**Sus scrofa GPA33 (Glycoprotein A33)**

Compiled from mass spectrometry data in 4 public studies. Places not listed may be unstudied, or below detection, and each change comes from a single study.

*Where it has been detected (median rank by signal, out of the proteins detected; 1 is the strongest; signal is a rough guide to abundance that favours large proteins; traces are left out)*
- proximal colon | #220 of 3500 (1 study)
- distal colon | #360 of 3200 (1 study)
- jejunum | #380 of 3500 (1 study)
- duodenum | #390 of 3500 (1 study)
- cecum | #620 of 3500 (1 study)
- bladder urothelium | #260 of 490 (1 study)
- stomach pylorus | #900 of 3000 (1 study)
- ileum | #1500 of 3300 (1 study)

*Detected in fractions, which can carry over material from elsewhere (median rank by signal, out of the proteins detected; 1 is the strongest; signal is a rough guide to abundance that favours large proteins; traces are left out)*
- gastric parietal cells, stimulation-associated vesicles | #720 of 2400 (1 study)

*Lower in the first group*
- PEDV infection vs uninfected control — jejunum of 7-day-old piglets — 1.5× (n=7)